**Danio rerio vars (Valyl-tRNA synthetase)**

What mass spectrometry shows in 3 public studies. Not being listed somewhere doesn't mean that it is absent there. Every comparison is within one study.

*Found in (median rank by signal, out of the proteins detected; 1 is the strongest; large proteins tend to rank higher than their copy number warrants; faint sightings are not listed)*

• larva; #680 of 1300 (1 study)
• atrium; #1400 of 5300 (1 study)
• ventricle; #1400 of 5000 (1 study)
• larval trunk; #1900 of 5700 (1 study)